Title: Escherichia coli ydhR, Putative monooxygenase YdhR

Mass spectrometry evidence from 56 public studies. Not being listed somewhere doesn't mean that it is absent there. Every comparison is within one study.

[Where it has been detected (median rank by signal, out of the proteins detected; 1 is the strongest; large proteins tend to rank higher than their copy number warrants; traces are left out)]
cultured cells (Escherichia coli with Escherichia phage hildybeyeler)  no. 500 of 2400 (1 study)
cultured cells  no. 680 of 1800 (47 studies, middle half 520 to 880)
cultured cells (Escherichia coli with Eggerthella lenta)  no. 690 of 1300 (1 study)
cultured cells (Escherichia coli with Escherichia virus T7)  no. 1100 of 2700 (1 study)
biofilm  no. 1200 of 2100 (2 studies, 880 to 1500)

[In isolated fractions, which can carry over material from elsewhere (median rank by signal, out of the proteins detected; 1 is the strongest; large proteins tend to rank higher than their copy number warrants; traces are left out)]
cultured cells, soluble fraction  no. 320 of 2100 (1 study)
cultured cells, insoluble fraction  no. 340 of 2100 (1 study)

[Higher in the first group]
L31 deletion vs wild type [Escherichia coli K-12 MG1655 cells]: 1.8× (n=3)
editing-deficient IleRS vs wild-type IleRS, both with clpB deletion and valine added [Escherichia coli K-12 cells]: 1.7× (n=4)
valine added vs no addition, editing-deficient IleRS [Escherichia coli K-12 cells]: 1.8× (n=4)
norvaline added vs no addition, editing-deficient IleRS [Escherichia coli K-12 cells]: 2× (n=4)
stationary phase (22 h) vs exponential phase (3 h) [Escherichia coli BLR(DE3) cells grown in Luria Bertani broth]: 3.6× (n=5)
Resc4 expression vs natural metC expression [soluble fraction of E. coli delta metC cells grown in minimal medium to stationary phase]: 1.7× (n=3)
EPEC-2 infection (2 h) vs uninfected [human SNU-C5 colorectal cancer cells]: 19× (n=2)
EPEC-1 TirAA infection (2 h) vs uninfected [human SNU-C5 colorectal cancer cells]: 25× (n=2)

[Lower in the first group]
periplasmic hGH production (Hbp signal peptide) vs empty vector [Escherichia coli W3110 Δrha cells carrying a rhamnose-inducible expression vector, grown in LB]: quantified only in empty vector (n=3)
periplasmic hGH production (OmpA signal peptide) vs empty vector [Escherichia coli W3110 Δrha cells carrying a rhamnose-inducible expression vector, grown in LB]: quantified only in empty vector (n=3)
periplasmic hGH production (PhoA signal peptide) vs empty vector [Escherichia coli W3110 Δrha cells carrying a rhamnose-inducible expression vector, grown in LB]: quantified only in empty vector (n=3)
sdsR deletion vs wild type [Escherichia coli K-12 MG1655 cells grown in Gutnick minimal medium and nitrogen-starved for 24 h]: 1.3× (n=3)
corramycin (0.125x MIC) vs DMSO [Escherichia coli ATCC 25922 cells grown in LB to early stationary phase]: 1.5× (n=4)
glucose plus casamino acids vs glucose only, wild type [Escherichia coli BW25113 cells grown in M9 minimal medium]: 2.4× (n=3)
glucose plus casamino acids vs glucose only, argR deletion [Escherichia coli BW25113 cells grown in M9 minimal medium]: 1.8× (n=3)